# Protein composition of mouse peritoneal cavity macrophages at steady state (1 to 425 of 6802)

Resident macrophages were isolated from the peritoneal cavity of healthy, untreated mice, and their whole-cell proteome was measured by label-free mass spectrometry. Peritoneal macrophages sit in a fluid-filled cavity rich in glutamine and glutamate. They are known to take on specialised, tissue-specific functions distinct from macrophages in other organs.

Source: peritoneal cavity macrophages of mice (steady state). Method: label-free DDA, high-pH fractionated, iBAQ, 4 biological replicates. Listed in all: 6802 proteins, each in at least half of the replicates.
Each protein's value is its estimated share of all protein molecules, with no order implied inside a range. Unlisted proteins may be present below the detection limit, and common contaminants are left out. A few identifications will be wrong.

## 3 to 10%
• Actb, Actin, cytoplasmic 1
• H4c1, Histone H4

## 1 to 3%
• Gapdh, Glyceraldehyde-3-phosphate dehydrogenase
• H1-2, Histone H1.2
• H2ac12/H2aj/H2ac15/…, Histone H2A type 1-H
• H2bc18/Hist1h2bp/H2bc12/…, Histone H2B type 2-B
• H3c2/H3c1/H3-3a/…, Histone H3.2

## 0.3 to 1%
• Aldh2, Aldehyde dehydrogenase, mitochondrial
• Alox15, Polyunsaturated fatty acid lipoxygenase ALOX15
• Anxa2, Annexin A2
• Apoe, Apolipoprotein E
• Calm1, Calmodulin
• Cfl1, Cofilin-1
• Cotl1, Coactosin-like protein
• Eef1a1, Elongation factor 1-alpha 1
• Eno1, Alpha-enolase
• Fabp4, Fatty acid-binding protein, adipocyte
• Fabp5, Fatty acid-binding protein 5
• Flnb, Filamin-B
• Ftl1, Ferritin light chain 1
• Gpx1, Glutathione peroxidase 1
• H1-4, Histone H1.4
• H1-5, Histone H1.5
• Hmgb1, High mobility group protein B1
• Hspa5, Endoplasmic reticulum chaperone BiP
• Itgb2, Integrin beta-2
• Ldha, L-lactate dehydrogenase A chain
• Padi4, Protein-arginine deiminase type-4
• Pdia3, Protein disulfide-isomerase A3
• Pfn1, Profilin-1
• Ppia, Peptidyl-prolyl cis-trans isomerase A
• Ppib, Peptidyl-prolyl cis-trans isomerase B
• Prdx1, Peroxiredoxin-1
• Prdx5, Peroxiredoxin-5, mitochondrial
• Rplp2, Large ribosomal subunit protein P2
• Serpinb2, Plasminogen activator inhibitor 2, macrophage
• Tagln2, Transgelin-2
• Tpm3, Tropomyosin alpha-3 chain
• Txn, Thioredoxin
• Vim, Vimentin
• Ywhaz, 14-3-3 protein zeta/delta

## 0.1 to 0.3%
• Acaa2, 3-ketoacyl-CoA thiolase, mitochondrial
• Acly, ATP-citrate synthase
• Actr2, Actin-related protein 2
• Actr3, Actin-related protein 3
• Ahnak, AHNAK nucleoprotein
• Akr1b1, Aldo-keto reductase family 1 member B1
• Alb, Albumin
• Aldoa, Fructose-bisphosphate aldolase A
• Alox5ap, Arachidonate 5-lipoxygenase-activating protein
• Anp32a, Acidic leucine-rich nuclear phosphoprotein 32 family member A
• Anxa1, Annexin A1
• Anxa3, Annexin A3
• Arg1, Arginase-1
• Arhgdia, Rho GDP-dissociation inhibitor 1
• Arhgdib, Rho GDP-dissociation inhibitor 2
• Arpc2, Actin-related protein 2/3 complex subunit 2
• Arpc3, Actin-related protein 2/3 complex subunit 3
• Arpc4, Actin-related protein 2/3 complex subunit 4
• Atp5f1a, ATP synthase F(1) complex subunit alpha, mitochondrial
• Atp5f1b, ATP synthase F(1) complex catalytic subunit beta, mitochondrial
• Atp5f1d, ATP synthase F(1) complex subunit delta, mitochondrial
• Atp5me, ATP synthase F(0) complex subunit e, mitochondrial
• Blvrb, Flavin reductase (NADPH)
• Calr, Calreticulin
• Canx, Calnexin
• Cap1, Adenylyl cyclase-associated protein 1
• Capg, Macrophage-capping protein
• Capza2, F-actin-capping protein subunit alpha-2
• Capzb, F-actin-capping protein subunit beta
• Ckb, Creatine kinase B-type
• Clic1, Chloride intracellular channel protein 1
• Clta, Clathrin light chain A
• Cndp2, Cytosolic non-specific dipeptidase
• Cox4i1, Cytochrome c oxidase subunit 4 isoform 1, mitochondrial
• Cryl1, Lambda-crystallin homolog
• Ctsb, Cathepsin B
• Ctsd, Cathepsin D
• Cyba, Cytochrome b-245 light chain
• Cybb, NADPH oxidase 2
• Eif4a1, Eukaryotic initiation factor 4A-I
• Eif5a/Eif5a2, Eukaryotic translation initiation factor 5A-1
• Fkbp1a, Peptidyl-prolyl cis-trans isomerase FKBP1A
• Fn1, Fibronectin
• Fth1, Ferritin heavy chain
• Gda, Guanine deaminase
• Glud1, Glutamate dehydrogenase 1, mitochondrial
• Gnai2, Guanine nucleotide-binding protein G(i) subunit alpha-2
• Gsr, Glutathione reductase, mitochondrial
• H1-0, Histone H1.0
• H1-3, Histone H1.3
• H2az2/H2az1, Histone H2A.V
• Hnrnpa2b1, Heterogeneous nuclear ribonucleoproteins A2/B1
• Hnrnpa3, Heterogeneous nuclear ribonucleoprotein A3
• Hnrnpd, Heterogeneous nuclear ribonucleoprotein D0
• Hsp90ab1, Heat shock protein HSP 90-beta
• Hsp90b1, Endoplasmin
• Hspa8, Heat shock cognate 71 kDa protein
• Idh1, Isocitrate dehydrogenase [NADP] cytoplasmic
• Ifitm3, Interferon-induced transmembrane protein 3
• Itgam, Integrin alpha-M
• Lcp1, Plastin-2
• Lmna, Prelamin-A/C
• Lyz1, Lysozyme C-1
• Lyz2, Lysozyme C-2
• Mdh1, Malate dehydrogenase, cytoplasmic
• Mdh2, Malate dehydrogenase, mitochondrial
• Mgst1, Microsomal glutathione S-transferase 1
• Msn, Moesin
• Myl6, Myosin light polypeptide 6
• Ndufa4, Cytochrome c oxidase subunit NDUFA4
• Nme2, Nucleoside diphosphate kinase B
• P4hb, Protein disulfide-isomerase
• Pdia6, Protein disulfide-isomerase A6
• Pgam1, Phosphoglycerate mutase 1
• Pgd, 6-phosphogluconate dehydrogenase, decarboxylating
• Pkm, Pyruvate kinase PKM
• Prdx6, Peroxiredoxin-6
• Psap, Prosaposin
• Ptma, Prothymosin alpha
• Pygl, Glycogen phosphorylase, liver form
• Rab11b, Ras-related protein Rab-11B
• Rab14, Ras-related protein Rab-14
• Rab7a, Ras-related protein Rab-7a
• Rac1/Rac3, Ras-related C3 botulinum toxin substrate 1
• Ran/Rasl2-9, GTP-binding nuclear protein Ran
• Rap1b, Ras-related protein Rap-1b
• Rhoa, Transforming protein RhoA
• Rnf181, E3 ubiquitin-protein ligase RNF181
• Rpl11, Large ribosomal subunit protein uL5
• Rpl12, Large ribosomal subunit protein uL11
• Rpl13, Large ribosomal subunit protein eL13
• Rpl13a, Large ribosomal subunit protein uL13
• Rpl14, Large ribosomal subunit protein eL14
• Rpl18, Large ribosomal subunit protein eL18
• Rpl19, Large ribosomal subunit protein eL19
• Rpl22, Large ribosomal subunit protein eL22
• Rpl23a, Large ribosomal subunit protein uL23
• Rpl26, Large ribosomal subunit protein uL24
• Rpl27, Large ribosomal subunit protein eL27
• Rpl27a, Large ribosomal subunit protein uL15
• Rpl30, Large ribosomal subunit protein eL30
• Rpl35, Large ribosomal subunit protein uL29
• Rpl36, Large ribosomal subunit protein eL36
• Rpl4, Large ribosomal subunit protein uL4
• Rpl5, Large ribosomal subunit protein uL18
• Rpl6, Large ribosomal subunit protein eL6
• Rpl7, Large ribosomal subunit protein uL30
• Rpl7a, Large ribosomal subunit protein eL8
• Rplp0, Large ribosomal subunit protein uL10
• Rps12, Small ribosomal subunit protein eS12
• Rps14, Small ribosomal subunit protein uS11
• Rps15a, Small ribosomal subunit protein uS8
• Rps16, Small ribosomal subunit protein uS9
• Rps18, Small ribosomal subunit protein uS13
• Rps19, Small ribosomal subunit protein eS19
• Rps20, Small ribosomal subunit protein uS10
• Rps21, Small ribosomal subunit protein eS21
• Rps25, Small ribosomal subunit protein eS25
• Rps27l, Small ribosomal subunit protein eS27-like
• Rps28, Small ribosomal subunit protein eS28
• Rps3, Small ribosomal subunit protein uS3
• Rps4x, Small ribosomal subunit protein eS4
• Rps6, Small ribosomal subunit protein eS6
• Rps8, Small ribosomal subunit protein eS8
• Rps9, Small ribosomal subunit protein uS4
• Rpsa, Small ribosomal subunit protein uS2
• Samhd1, Deoxynucleoside triphosphate triphosphohydrolase SAMHD1
• Serpinb1a, Leukocyte elastase inhibitor A
• Sh3bgrl, Adapter Sh3bgrl
• Sh3bgrl3, SH3 domain-binding glutamic acid-rich-like protein 3
• Slc25a5, ADP/ATP translocase 2
• Sod1, Superoxide dismutase [Cu-Zn]
• Taldo1, Transaldolase
• Tkt, Transketolase
• Tln1, Talin-1
• Tmsb4x, Thymosin beta-4
• Tpi1, Triosephosphate isomerase
• Tuba1b, Tubulin alpha-1B chain
• Tubb4b, Tubulin beta-4B chain
• Uba52/Ubb/Ubc, Ubiquitin-ribosomal protein eL40 fusion protein
• Ywhab, 14-3-3 protein beta/alpha
• Ywhae, 14-3-3 protein epsilon

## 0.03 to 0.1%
• Acadl, Long-chain specific acyl-CoA dehydrogenase, mitochondrial
• Aco2, Aconitate hydratase, mitochondrial
• Adgre1, Adhesion G protein-coupled receptor E1
• Ahcy, Adenosylhomocysteinase
• Alox5, Polyunsaturated fatty acid 5-lipoxygenase
• Anxa4, Annexin A4
• Anxa5, Annexin A5
• Anxa6, Annexin
• Arf1/Arf3, ADP-ribosylation factor 1
• Arf5, ADP-ribosylation factor 5
• Arl8a, ADP-ribosylation factor-like protein 8A
• Arpc1b, Actin-related protein 2/3 complex subunit 1B
• Arpc5, Actin-related protein 2/3 complex subunit 5
• Asah1, Acid ceramidase
• Atox1, Copper transport protein ATOX1
• Atp5f1c, ATP synthase F(1) complex subunit gamma, mitochondrial
• Atp5mk, ATP synthase F(0) complex subunit k, mitochondrial
• Atp5pd, ATP synthase peripheral stalk subunit d, mitochondrial
• Atp5pf, ATP synthase peripheral stalk subunit F6, mitochondrial
• Atp5po, ATP synthase peripheral stalk subunit OSCP, mitochondrial
• Atp6v1a, V-type proton ATPase catalytic subunit A
• Atp6v1e1, V-type proton ATPase subunit E 1
• Atp6v1g1, V-type proton ATPase subunit G 1
• B2m, Beta-2-microglobulin
• C1qb, Complement C1q subcomponent subunit B
• C4b, Complement C4-B
• Capza1, F-actin-capping protein subunit alpha-1
• Cbx3, Chromobox protein homolog 3
• Cd14, Monocyte differentiation antigen CD14
• Cdc42, Cell division control protein 42 homolog
• Cfp, Properdin
• Cltc, Clathrin heavy chain 1
• Comt, Catechol O-methyltransferase
• Coro1b, Coronin-1B
• Coro1c, Coronin-1C
• Cox5a, Cytochrome c oxidase subunit 5A, mitochondrial
• Cox6b1, Cytochrome c oxidase subunit 6B1
• Cox6c, Cytochrome c oxidase subunit 6C
• Cox7a2, Cytochrome c oxidase subunit 7A2, mitochondrial
• Crip1, Cysteine-rich protein 1
• Cs, Citrate synthase, mitochondrial
• Cse1l, Exportin-2
• Ctss, Cathepsin S
• Ctsz, Cathepsin Z
• Cyb5a, Cytochrome b5
• Cyb5r3, NADH-cytochrome b5 reductase 3
• Cycs, Cytochrome c, somatic
• Cyrib, CYFIP-related Rac1 interactor B
• Dad1, Dolichyl-diphosphooligosaccharide--protein glycosyltransferase subunit DAD1
• Dbi, Acyl-CoA-binding protein
• Ddost, Dolichyl-diphosphooligosaccharide--protein glycosyltransferase 48 kDa subunit
• Ddx39b, Spliceosome RNA helicase Ddx39b
• Dpysl2, Dihydropyrimidinase-related protein 2
• Dstn, Destrin
• Dusp3, Dual specificity protein phosphatase 3
• Echs1, Enoyl-CoA hydratase, mitochondrial
• Eef1d, Elongation factor 1-delta
• Eef2, Elongation factor 2
• Ehd1, EH domain-containing protein 1
• Eif1/Eif1b, Eukaryotic translation initiation factor 1
• Engase, Cytosolic endo-beta-N-acetylglucosaminidase
• Erh, Enhancer of rudimentary homolog
• Erp29, Endoplasmic reticulum resident protein 29
• Esd, S-formylglutathione hydrolase
• Etfa, Electron transfer flavoprotein subunit alpha, mitochondrial
• Etfb, Electron transfer flavoprotein subunit beta
• F13a1, Coagulation factor XIII A chain
• Fabp7, Fatty acid-binding protein, brain
• Fcer1g, High affinity immunoglobulin epsilon receptor subunit gamma
• Fermt3, Fermitin family homolog 3
• Fkbp2, Peptidyl-prolyl cis-trans isomerase FKBP2
• Flna, Filamin-A
• Fus, RNA-binding protein FUS
• G6pdx, Glucose-6-phosphate 1-dehydrogenase X
• Gdi2, Rab GDP dissociation inhibitor beta
• Glb1, Beta-galactosidase
• Glrx, Glutaredoxin-1
• Gm20425
• Gmfg, Glia maturation factor gamma
• Gnb1, Guanine nucleotide-binding protein G(I)/G(S)/G(T) subunit beta-1
• Got2, Aspartate aminotransferase, mitochondrial
• Gpi, Glucose-6-phosphate isomerase
• Gstm1, Glutathione S-transferase Mu 1
• Gstp1/Gstp2, Glutathione S-transferase P 1
• H1-1, Histone H1.1
• H2-D1, H-2 class I histocompatibility antigen, D-B alpha chain
• Hadha, Trifunctional enzyme subunit alpha, mitochondrial
• Hadhb, Trifunctional enzyme subunit beta, mitochondrial
• Hcls1, Hematopoietic lineage cell-specific protein
• Hdgf, Hepatoma-derived growth factor
• Hgsnat, Heparan-alpha-glucosaminide N-acetyltransferase
• Hint1, Adenosine 5'-monophosphoramidase HINT1
• Hmgb2, High mobility group protein B2
• Hnrnpa1, Heterogeneous nuclear ribonucleoprotein A1
• Hnrnpab, Heterogeneous nuclear ribonucleoprotein A/B
• Hnrnpf, Heterogeneous nuclear ribonucleoprotein F
• Hnrnph1, Heterogeneous nuclear ribonucleoprotein H
• Hnrnpk, Heterogeneous nuclear ribonucleoprotein K
• Hnrnpl, Heterogeneous nuclear ribonucleoprotein L
• Hnrnpu, Heterogeneous nuclear ribonucleoprotein U
• Hprt1, Hypoxanthine-guanine phosphoribosyltransferase
• Hspd1, 60 kDa heat shock protein, mitochondrial
• Hspe1, 10 kDa heat shock protein, mitochondrial
• Idh2, Isocitrate dehydrogenase [NADP], mitochondrial
• Iqgap1, Ras GTPase-activating-like protein IQGAP1
• Kctd12, BTB/POZ domain-containing protein KCTD12
• Lgals1, Galectin-1
• Lgals3, Galectin-3
• Lmnb1, Lamin-B1
• Lrrc59, Leucine-rich repeat-containing protein 59
• Lsp1, Lymphocyte specific 1
• Ltc4s, Leukotriene C4 synthase
• Macroh2a1, Core histone macro-H2A.1
• Mif, Macrophage migration inhibitory factor
• Msr1, Macrophage scavenger receptor types I and II
• Mtatp8, ATP synthase F(0) complex subunit 8
• Mtco2, Cytochrome c oxidase subunit 2
• Mtpn, Myotrophin
• Myh9, Myosin-9
• Myl12b, Myosin regulatory light chain 12B
• Naca, Nascent polypeptide-associated complex subunit alpha
• Ncl, Nucleolin
• Npc2, NPC intracellular cholesterol transporter 2
• Ostf1, Osteoclast-stimulating factor 1
• Pabpc1, Polyadenylate-binding protein 1
• Park7, Parkinson disease protein 7 homolog
• Pcbp1, Poly(rC)-binding protein 1
• Pcbp2, Poly(rC)-binding protein 2
• Pdhb, Pyruvate dehydrogenase E1 component subunit beta, mitochondrial
• Pdia4, Protein disulfide-isomerase A4
• Pdlim1, PDZ and LIM domain protein 1
• Pebp1, Phosphatidylethanolamine-binding protein 1
• Pf4, Platelet factor 4
• Pgk1, Phosphoglycerate kinase 1
• Phb2, Prohibitin-2
• Pitpna, Phosphatidylinositol transfer protein alpha isoform
• Plek, Pleckstrin
• Pnp, Purine nucleoside phosphorylase
• Ppp1ca, Serine/threonine-protein phosphatase PP1-alpha catalytic subunit
• Ppt1, Palmitoyl-protein thioesterase 1
• Prdx2, Peroxiredoxin-2
• Psma5, Proteasome subunit alpha type-5
• Psma6, Proteasome subunit alpha type-6
• Psma7, Proteasome subunit alpha type-7
• Psmb1, Proteasome subunit beta type-1
• Psme1, Proteasome activator complex subunit 1
• Ptgis, Prostacyclin synthase
• Ptgs1, Prostaglandin G/H synthase 1
• Ptpn6, Tyrosine-protein phosphatase non-receptor type 6
• Pycard, Apoptosis-associated speck-like protein containing a CARD
• Rab10, Ras-related protein Rab-10
• Rab32, Ras-related protein Rab-32
• Rab5c, Ras-related protein Rab-5C
• Rab6a, Ras-related protein Rab-6A
• Rac2, Ras-related C3 botulinum toxin substrate 2
• Rack1, Small ribosomal subunit protein RACK1
• Rbm8a, RNA-binding protein 8A
• Rhog, Rho-related GTP-binding protein RhoG
• Rnh1, Ribonuclease inhibitor
• Rnpep, Aminopeptidase B
• Rpl10/Rpl10l, Large ribosomal subunit protein uL16
• Rpl10a, Large ribosomal subunit protein uL1
• Rpl15, Large ribosomal subunit protein eL15
• Rpl17, Large ribosomal subunit protein uL22
• Rpl18a, Large ribosomal subunit protein eL20
• Rpl21, Large ribosomal subunit protein eL21
• Rpl23, Large ribosomal subunit protein uL14
• Rpl24, Large ribosomal subunit protein eL24
• Rpl28, Large ribosomal subunit protein eL28
• Rpl3, Large ribosomal subunit protein uL3
• Rpl31, Large ribosomal subunit protein eL31
• Rpl32, Large ribosomal subunit protein eL32
• Rpl34, Large ribosomal subunit protein eL34
• Rpl36a, Large ribosomal subunit protein eL42
• Rpl38, Large ribosomal subunit protein eL38
• Rpl8, Large ribosomal subunit protein uL2
• Rpl9, Large ribosomal subunit protein uL6
• Rplp1, Large ribosomal subunit protein P1
• Rpn1, Dolichyl-diphosphooligosaccharide--protein glycosyltransferase subunit 1
• Rpn2, Dolichyl-diphosphooligosaccharide--protein glycosyltransferase subunit 2
• Rps10, Small ribosomal subunit protein eS10
• Rps11, Small ribosomal subunit protein uS17
• Rps13, Small ribosomal subunit protein uS15
• Rps17, Small ribosomal subunit protein eS17
• Rps2, Small ribosomal subunit protein uS5
• Rps23, Small ribosomal subunit protein uS12
• Rps26, Small ribosomal subunit protein eS26
• Rps27, Small ribosomal subunit protein eS27
• Rps29, Small ribosomal subunit protein uS14
• Rps3a, Small ribosomal subunit protein eS1
• Rps5, Small ribosomal subunit protein uS7
• Rps7, Small ribosomal subunit protein eS7
• S100a13, Protein S100-A13
• S100a4, Protein S100-A4
• Saa3, Serum amyloid A-3 protein
• Sec61b, Protein transport protein Sec61 subunit beta
• Sept2
• Septin11, Septin-11
• Serpinb6, Serpin B6
• Set, Protein SET
• Sfpq, Splicing factor, proline- and glutamine-rich
• Sfxn3, Sideroflexin-3
• Slc25a3, Solute carrier family 25 member 3
• Snap23, Synaptosomal-associated protein 23
• Snrpd1, Small nuclear ribonucleoprotein Sm D1
• Snrpd2, Small nuclear ribonucleoprotein Sm D2
• Snrpd3, Small nuclear ribonucleoprotein Sm D3
• Snx2, Sorting nexin-2
• Snx3, Sorting nexin-3
• Snx5, Sorting nexin-5
• Sod2, Superoxide dismutase [Mn], mitochondrial
• Spcs1, Signal peptidase complex subunit 1
• Spr, Sepiapterin reductase
• Sptan1, Spectrin alpha chain, non-erythrocytic 1
• Sqor, Sulfide:quinone oxidoreductase, mitochondrial
• Srsf1, Serine/arginine-rich splicing factor 1
• Srsf3, Serine/arginine-rich splicing factor 3
• St13, Hsc70-interacting protein
• Stx7, Syntaxin-7
• Sub1, Activated RNA polymerase II transcriptional coactivator p15
• Sumo3, Small ubiquitin-related modifier 3
• Tmed10, Transmembrane emp24 domain-containing protein 10
• Tppp3, Tubulin polymerization-promoting protein family member 3
• Tpt1, Translationally-controlled tumor protein
• Tubb2a, Tubulin beta-2A chain
• Tubb5, Tubulin beta-5 chain
• Uba1, Ubiquitin-like modifier-activating enzyme 1
• Ube2l3, Ubiquitin-conjugating enzyme E2 L3
• Ube2n, Ubiquitin-conjugating enzyme E2 N
• Uqcrb, Cytochrome b-c1 complex subunit 7
• Uqcrc1, Cytochrome b-c1 complex subunit 1, mitochondrial
• Uqcrc2, Cytochrome b-c1 complex subunit 2, mitochondrial
• Vamp3, Vesicle-associated membrane protein 3
• Vamp8, Vesicle-associated membrane protein 8
• Vcp, Transitional endoplasmic reticulum ATPase
• Vdac1, Non-selective voltage-gated ion channel VDAC1
• Vdac2, Non-selective voltage-gated ion channel VDAC2
• Vdac3, Non-selective voltage-gated ion channel VDAC3
• Wdr1, WD repeat-containing protein 1
• Ybx1, Y-box-binding protein 1
• Ywhag, 14-3-3 protein gamma
• Ywhaq, 14-3-3 protein theta

Besides histones and cytoskeletal and glycolytic housekeeping proteins, the most abundant proteins include hallmarks of large peritoneal macrophages: the lipoxygenase ALOX15, apolipoprotein E, plasminogen activator inhibitor 2 and guanine deaminase. Lipid-handling proteins such as FABP4 and FABP5 also rank high, along with the myeloid integrins ITGB2 and ITGAM. Relative values assume that the signal from each protein scales with its molar amount, which holds only approximately for label-free estimates.